## 5'-nucleotidase domain containing 3 (NT5DC3) in Sus scrofa

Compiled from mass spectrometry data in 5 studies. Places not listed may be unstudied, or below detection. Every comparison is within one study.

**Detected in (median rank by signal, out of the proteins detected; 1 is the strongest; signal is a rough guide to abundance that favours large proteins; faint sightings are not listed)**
- anterior pituitary cells | no. 1100 of 6400 (1 study)
- cerebral cortex | no. 1400 of 4600 (1 study)
- caudate nucleus | no. 2700 of 5100 (1 study)
- pituitary gland | no. 3200 of 6400 (1 study)
- pancreas | no. 4100 of 6000 (1 study)

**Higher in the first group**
- longissimus dorsi muscle of large-body Lijiang pigs | 6 months vs 0 months old, large-body Lijiang pigs | 2x (n=3)